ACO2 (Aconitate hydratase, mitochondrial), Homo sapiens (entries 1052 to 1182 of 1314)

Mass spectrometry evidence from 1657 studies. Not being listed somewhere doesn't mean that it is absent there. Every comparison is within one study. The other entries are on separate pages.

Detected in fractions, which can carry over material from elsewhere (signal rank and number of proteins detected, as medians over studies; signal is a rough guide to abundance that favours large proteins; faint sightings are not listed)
KG-1a cells, SMA-resistant membranes — no. 660 of 2700 (1 study)
fibroblasts, cytosol — no. 1000 of 6100 (1 study)
fibroblasts, cytosol (Homo sapiens with Murine respirovirus) — no. 1000 of 5900 (1 study)
IMR-90 cells, soluble fraction — no. 1100 of 7100 (1 study)
Kelly cells, plasma membrane — no. 780 of 3400 (1 study)
MM.1S cells, cell surface — no. 760 of 2900 (1 study)
liver, microsomes — no. 900 of 3800 (1 study)
BLaER1 cells, chromatin — no. 1000 of 4800 (1 study)
vascular smooth muscle cells, extracellular vesicles — no. 920 of 3900 (1 study)
neuroblastoma xenograft, plasma membrane — no. 980 of 4300 (1 study)
KE-37 cells, centrosomes — no. 840 of 3000 (1 study)
HEK293T cells, lysosomes — no. 820 of 2700 (1 study)
SU-DHL-5 cells, chromatin — no. 1000 of 3400 (1 study)
16HBE14o- cells, microvesicles (Homo sapiens with Mycobacteroides abscessus) — no. 1200 of 4500 (1 study)
SK-N-BE(2)-C cells, plasma membrane — no. 1300 of 4900 (1 study)
LS1034 cells, culture medium — no. 1400 of 5700 (1 study)
HEK293T cells, microsomes — no. 1600 of 6400 (1 study)
SW480 cells, culture medium — no. 1500 of 5100 (1 study)
iPSC-derived cardiac fibroblast matrix, decellularized extracellular matrix — no. 1600 of 5700 (1 study)

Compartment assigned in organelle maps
mitochondrion — U2OS cells, NCI-H1975 cells, Flp-In 293 cells, MRC-5 cells, fibroblasts, HFFF2 cells, liver, HEK293 cells, THP-1 cells, iNeurons, iPSC-CMs, CFBE41o- cells, A549 cells

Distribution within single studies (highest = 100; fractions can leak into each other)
HCC1569 cells 100, SK-BR-3 cells 84, HCC70 cells 68, MCF7 cells 65, down to HCC1954 cells 47
HCC2157 cells 100, MDA-MB-453 cells 96, SUM185PE cells 75, HCC1599 cells 72, down to MDA-MB-468 cells 54
cortical neurons 100, neural progenitor cells 57, induced pluripotent stem cells 41
hepatocytes 100, Kupffer cells 77, hepatic stellate cells 18, liver sinusoidal endothelial cells 17
RS4;11 cells cell surface 100, EBV B lymphoblastoid cells cell surface 97, SEM cells cell surface 67, TOM-1 cells cell surface 54, down to KOPN-8 cells cell surface 4
HL-60 cells 100, SD-1 cells 64, MM1 cells 62, SET-2 cells 59, down to UT-7 cells 26
SK-MEL-1 cells 100, SH-4 cells 73, G-361 cells 72, SK-MEL-3 cells 62, down to A375 cells 26
TT cells 100, COR-L24 cells 44, SU.86.86 cells 40, KYSE-270 cells 33
Hs 766T cells 100, MIA PaCa-2 cells 39, AsPC-1 cells 34, PL45 cells 32
spinal cord 100, cerebellar cortex 61, cerebellar white matter 51, cerebral cortex 42, down to medial ganglionic eminence 20
NUGC cells 100, HFE cells 86, MKN cells 46
fractions of trophectoderm stem cells: nanovesicles 100, whole 44, extracellular vesicles 10
CAL-33 cells 100, Jurkat cells 61, HEK293T cells 46, SK-N-AS cells 44
U2OS cells 100, RPE1 cells 65, HEK293T cells 57, HCT116 cells 30
HepG2 cells 100, SNU-387 cells 83, Hep3B cells 60, PH5CH hepatocytes 59, down to HLF cells 28
SK-MEL-2 cells 100, K562 cells 93, NCI-H2030 cells 61, MCF7 cells 44, down to A431 cells 24
HPAC cells 100, MIA PaCa-2 cells 75, PANC-1 cells 54, AsPC-1 cells 52, down to Panc 10.05 cells 33
LNCaP cells 100, HepG2 cells 93, Jurkat cells 69, K562 cells 62, down to A549 cells 25
HepG2 cells 100, SNU-387 cells 82, Hep3B cells 60, PH5CH cells 59, down to HLF cells 28
NCI-H1975 cells culture medium 100, NCI-H1437 cells culture medium 81, NCI-H23 cells culture medium 43
OVSAHO cells 100, KURAMOCHI cells 95, A2780 cells 92, CaOV3 cells 88, down to ES-2 cells 33
bone marrow reticulocytes 100, reticulocytes 1
fractions of neural stem cells: cytosol 100, whole 87, nucleus 27
MCF10A cells 100, BT-549 cells 35, MDA-MB-231 cells 21
terminal ileum 100, proximal colon 47, distal colon 40
fractions of HEK293T cells: whole 100, REEP5-positive ER membrane vesicles 39, microsomes 34
fractions of HEK293T cells: whole 100, SEC61b-positive ER membrane vesicles 53, microsomes 39
fractions of MDA-MB-231 cells: motile vesicles 100, large extracellular vesicles 39, blebbisomes 38, small extracellular vesicles 8

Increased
human 1BR3-hTERT immortalized fibroblasts; 6 Gy irradiation (48 h) vs untreated, in PBRM1 knockout cells: 1.3-fold (n=2)
human 22Rv1 prostate cancer cells vs human RWPE-1 benign prostate epithelial cells; 22Rv1 prostate cancer cells vs benign RWPE-1 cells, both in MEM: 2.6-fold (n=3)
human A375 melanoma cells; CR-1-31-B (10 nM, 36 h) vs DMSO: 1.6-fold (n=4)
human A549 lung adenocarcinoma cells; dexamethasone (1 µM, 48 h) vs untreated: 1.5-fold (n=4)
conditioned medium of human adipocytes differentiated in culture from adipose-derived stem cells; HSL siRNA knockdown vs control GFP siRNA: 2-fold (n=8)
human bone marrow reticulocytes vs human circulating reticulocytes isolated from peripheral blood; bone marrow (immature) reticulocytes vs circulating reticulocytes: 140-fold (n=4)
cortical neurons differentiated from human induced pluripotent stem cells vs neural progenitor cells differentiated from human induced pluripotent stem cells; neurons vs neural progenitor cells: 1.7-fold (n=6)
10-week cortical organoids differentiated from human induced pluripotent stem cells vs human induced pluripotent stem cells (UCLiOO017-A-1 line); cortical organoids (IDMA medium) vs undifferentiated iPSCs: 5.9-fold (n=3)
10-week cortical organoids differentiated from human induced pluripotent stem cells vs human induced pluripotent stem cells (UCLiOO017-A-1 line); cortical organoids (BrainPhys medium) vs undifferentiated iPSCs: 7.1-fold (n=3)
cultured human cells; STM METTL3 inhibitor vs DMSO: 1.5-fold (n=4)
normal human dermal fibroblasts cultured in vitro; conversion into adipocyte-like cells vs non-converted fibroblasts: 1.7-fold (n=6)
human neural stem cells differentiated in culture for 14 days vs human neural stem cells in culture; 14 days of differentiation (PBS) vs undifferentiated: 1.7-fold (n=3)
human neocortex-derived neuroepithelial stem cell cultures; 30 days of differentiation vs undifferentiated stem cells: 2.7-fold (n=3)
human neocortex-derived neuroepithelial stem cell cultures; 60 days of differentiation vs undifferentiated stem cells: 4-fold (n=3)
human neocortex-derived neuroepithelial stem cell cultures; 90 days of differentiation vs undifferentiated stem cells: 3.6-fold (n=3)
human neocortex-derived neuroepithelial stem cell cultures; 120 days of differentiation vs undifferentiated stem cells: 5.1-fold (n=2)
adipocytes differentiated in culture from stromal vascular fraction cells of human subcutaneous adipose tissue; rosiglitazone vs solvent control: 7.9-fold (n=7)
conditioned medium of human DiFi colorectal cancer cells; 3D bioreactor vs 2D plate culture, exomeres: 18-fold (n=3)
conditioned medium of human DiFi colorectal cancer cells; 3D bioreactor vs 2D plate culture, supermeres: 11-fold (n=3)
esophageal biopsies from humans; Barrett's esophagus vs normal esophagus: 2.3-fold (n=5)
human HCC827 lung adenocarcinoma cells; gefitinib-resistant HCC827/GR vs parental HCC827: 2-fold (n=3)
human HCT116 colorectal cancer cells; CSC-enriched spheroids in serum-free 3D culture vs adherent parental cells in serum-containing medium: 1.9-fold (n=3)
human Flp-In T-REx HEK293 cells inducibly expressing V5-FLAG-tagged GCase or empty vector; E326K GCase overexpression vs empty vector: 1.6-fold (n=2)
human Flp-In T-REx HEK293 cells inducibly expressing V5-FLAG-tagged GCase or empty vector; L444P GCase overexpression vs empty vector: 1.5-fold (n=2)
human HEK293 wild-type cells; hypoxia (1% O2, 1 week) vs normoxia (21% O2): 1.6-fold (n=3)
human HEK293T cells; chronic heat stress 39 °C for 1 day vs 37 °C, Hsp90α knockout: 1.7-fold (n=3)
human HEK293T cells; chronic heat stress 39 °C for 4 days vs 37 °C, Hsp90α knockout: 1.7-fold (n=3)
human HEK293T cells; MG132 vs DMSO in complete medium: 1.7-fold (n=4)
human HEK293T cells; MG132 vs DMSO in cysteine-free medium: 1.7-fold (n=4)
human induced pluripotent stem cells undergoing hepatogenic differentiation; day 12 of HC3X differentiation vs day 0 undifferentiated: 4.2-fold (n=4)
human induced pluripotent stem cells undergoing hepatogenic differentiation; day 20 of HC3X differentiation vs day 0 undifferentiated: 4.9-fold (n=4)
human HFF-1 foreskin fibroblasts; HCMV infection (72 h) vs mock, in ZAP knockout cells: 1.6-fold (n=4)
human HMC3 microglial cells; narciclasine (24 h) vs DMSO: 1.6-fold (n=3)
human HMC3 microglial cells; Torin2 (24 h) vs DMSO: 1.6-fold (n=3)
human HT29 colorectal cancer cells; PHD2 and GSTP1 double knockout vs control: 1.9-fold (n=3)
human Huh7 hepatoma cells; MERS-CoV infection (24 h) vs mock: 1.4-fold (n=3)
human IMR-32 neuroblastoma cells stably transduced with shRNA lentivirus; PHLDA1 silencing vs control shRNA: 1.9-fold (n=5)
NP-40-insoluble fraction of human IMR90 lung fibroblasts; replicative senescent vs proliferative: 1.7-fold (n=4)
NP-40-insoluble fraction of human IMR90 lung fibroblasts; replicative senescent vs proliferative, both ATP-supplemented: 1.6-fold (n=4)
induced hepatocytes differentiated from human iPSCs in culture vs human induced pluripotent stem cells; induced hepatocytes vs iPSCs, both control: 3.1-fold (n=5)
human hiPSC-derived Ngn2-induced neurons vs human hiPSCs; Ngn2-induced neurons (18 days) vs hiPSCs: 2.4-fold (n=2)
human iPSC-derived NGN2-induced glutamatergic neurons; differentiation time point 10 vs time point 1: 2.5-fold (n=2)
H9 human embryonic stem cells differentiating into induced neurons by NGN2 induction; day 2 vs day 0 of neuronal differentiation: 1.4-fold (n=2)
H9 human embryonic stem cells differentiating into induced neurons by NGN2 induction; day 4 vs day 0 of neuronal differentiation: 1.8-fold (n=2)
H9 human embryonic stem cells differentiating into induced neurons by NGN2 induction; day 6 vs day 0 of neuronal differentiation: 2.1-fold (n=2)
H9 human embryonic stem cells differentiating into induced neurons by NGN2 induction; day 8 vs day 0 of neuronal differentiation: 1.8-fold (n=2); this study has 2 more such comparisons
human iPSC-derived NGN2-induced glial-free excitatory neurons (igNeurons) differentiated from iPSCs; 9 days of differentiation vs undifferentiated iPSCs: 3.1-fold (n=3)
human iPSC-derived NGN2-induced glial-free excitatory neurons (igNeurons) differentiated from iPSCs; day 40 neurons vs undifferentiated iPSCs: 6.9-fold (n=3)
human iPSC-derived cells carrying doxycycline-inducible NGN2, cultured feeder-free; day 7 of neuronal induction vs undifferentiated iPSCs: 2.8-fold (n=3)
human iPSC-derived cells carrying doxycycline-inducible NGN2, cultured feeder-free; day 14 of neuronal induction vs undifferentiated iPSCs: 3-fold (n=3)
infrarenal abdominal aorta tissue from human adults; aneurysm tissue without thrombus vs control aorta: 1.6-fold (n=5)
small extracellular vesicles from the supernatant of human iPSC-derived astrocytes; TNFα and IL-1β stimulation (14 days) vs unstimulated: 3.1-fold (n=5)
human iPSC-derived cardiomyocytes; day 60 vs day 5 of maturation, wild type: 13-fold (n=3)
human iPSC-derived cardiomyocytes; day 60 vs day 5 of maturation, cTnC D65A mutant: 4.9-fold (n=3)
human iPSC-derived endothelial cells vs human induced pluripotent stem cells; iPSC-derived endothelial cells (day 21) vs undifferentiated iPSCs: 1.9-fold (n=3)
human induced pluripotent stem cells differentiated into keratinocytes in culture; day 17 of differentiation vs day 0: 2-fold (n=5)
human KOLF2.1J iPSCs differentiated into neurons in culture; day 7 of neuronal differentiation vs undifferentiated iPSCs: 2.3-fold (n=5)
human KOLF2.1J iPSCs differentiated into neurons in culture; day 10 of neuronal differentiation vs undifferentiated iPSCs: 2.8-fold (n=5)
human KOLF2.1J iPSCs differentiated into neurons in culture; day 14 of neuronal differentiation vs undifferentiated iPSCs: 3.1-fold (n=5)
human KOLF2.1J iPSCs differentiated into neurons in culture; day 21 of neuronal differentiation vs undifferentiated iPSCs: 3.2-fold (n=5)
human KOLF2.1J iPSCs differentiated into neurons in culture; day 28 of neuronal differentiation vs undifferentiated iPSCs: 3.4-fold (n=5)
human NGN3-inducible iPSC-derived neurons (NGN3m line) differentiated in culture; day 3 vs day 0 of doxycycline-induced NGN3 differentiation: 1.7-fold (n=3)
human NGN3-inducible iPSC-derived neurons (NGN3m line) differentiated in culture; day 5 vs day 0 of doxycycline-induced NGN3 differentiation: 3.7-fold (n=3)
human NGN3-inducible iPSC-derived neurons (NGN3m line) differentiated in culture; day 5 vs day 3 of doxycycline-induced NGN3 differentiation: 2.1-fold (n=3)
human Ff-I01 iPSCs differentiated into hepatocyte-like cells in 2D culture; day 11 of differentiation vs day 0 iPSCs: 1.6-fold (n=3)
human Ff-I01 iPSCs differentiated into hepatocyte-like cells in 2D culture; day 13 of differentiation vs day 0 iPSCs: 2.6-fold (n=3)
human Ff-I01 iPSCs differentiated into hepatocyte-like cells in 2D culture; day 17 of differentiation vs day 0 iPSCs: 4.3-fold (n=2)
human Ff-I01 iPSCs differentiated into hepatocyte-like cells in 2D culture; day 21 of differentiation vs day 0 iPSCs: 3.2-fold (n=3)
human jejunal enteroids derived from adult stem cells; basal-out suspension culture vs Matrigel culture, both in differentiation medium for 6 days: 1.7-fold (n=4)
human jejunal enteroids derived from adult stem cells; apical-out suspension culture vs Matrigel culture, both in differentiation medium for 6 days: 2.5-fold (n=4)
human K562 cells with SNORD127 gene inactivated; PMA vs untreated, in SNORD127-inactivated cells: 1.7-fold (n=3)
human K562 cells with SNORD98 gene inactivated; PMA vs untreated, in SNORD98-inactivated cells: 1.7-fold (n=4)
human K562 cells with SNORD91A gene inactivated; PMA vs untreated, in SNORD91A-inactivated cells: 1.9-fold (n=4)
immortalized human KM155C25 skeletal muscle satellite cells; differentiation day 2 (48 h) vs proliferating myoblasts (day -1): 1.5-fold (n=3)
immortalized human KM155C25 skeletal muscle satellite cells; differentiation day 3 (72 h) vs proliferating myoblasts (day -1): 1.7-fold (n=3)
immortalized human KM155C25 skeletal muscle satellite cells; differentiation day 4 (96 h) vs proliferating myoblasts (day -1): 1.9-fold (n=3)
human LNCaP prostate cancer cells vs human RWPE-1 benign prostate epithelial cells; LNCaP prostate cancer cells vs benign RWPE-1 cells, both in MEM: 2.3-fold (n=3)
human LNCaP cells; compound T (48 h) vs DMSO: 1.5-fold (n=3)
human MCF-7 breast cancer cells FACS-sorted from 3D spheroids; co-culture with neural progenitor cells vs spheroids alone: 1.7-fold (n=4)
human MCF7 breast cancer cells; tamoxifen-resistant (TAMR) vs parental, both serum-starved and unstimulated: 1.7-fold (n=3)
human MDA-MB-231 breast cancer cells; palbociclib (7 days) vs DMSO, in serum-containing medium: 1.4-fold (n=2)
human MDA-MB-231 breast cancer cells; palbociclib (7 days) vs DMSO, serum-free medium for the last 24 h: 1.4-fold (n=3)
human MM.1S multiple myeloma cells; E14 (1 µM, 18 h) vs DMSO: 2.5-fold (n=4)